Targeted polar metabolites in the brain of adult zebrafish

Whole brains were taken from adult zebrafish kept in autoclaved facility water as untreated controls in a study of gut microbiome depletion. Polar metabolites were extracted in methanol, acetonitrile and water and measured by HILIC liquid chromatography–mass spectrometry in positive ion mode against a fixed panel of about thirty compounds. The fish were bled before dissection.

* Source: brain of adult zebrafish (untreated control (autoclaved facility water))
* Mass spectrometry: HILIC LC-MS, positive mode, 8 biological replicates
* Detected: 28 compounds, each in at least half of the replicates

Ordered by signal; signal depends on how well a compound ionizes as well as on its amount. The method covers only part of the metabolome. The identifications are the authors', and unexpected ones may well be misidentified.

* Creatine
* Betaine
* CAR 2:0
* Carnitine
* Phosphocholine
* Hypoxanthine
* Phosphocreatine
* Deoxycarnitine
* Citrulline
* Inosine
* Creatinine
* 1-Methylhistidine
* 3-Methylhistidine
* Cytidine
* N6,N6,N6-Trimethyllysine
* Adenine
* Hexanoic acid
* Guanosine
* Cystathionine
* 4-Aminobenzoic acid
* Trigonelline
* Pyridoxal
* 2-Aminoadipic acid
* 4-Guanidinobutanoic acid
* Urocanic acid
* N-Acetylglucosamine
* Ureidopropionic acid
* Guanidinoacetic acid

Creatine and betaine give by far the largest peaks, followed by acetylcarnitine and free carnitine. Peak areas depend on how well each compound ionizes, so they rank signals within this small targeted panel rather than true concentrations.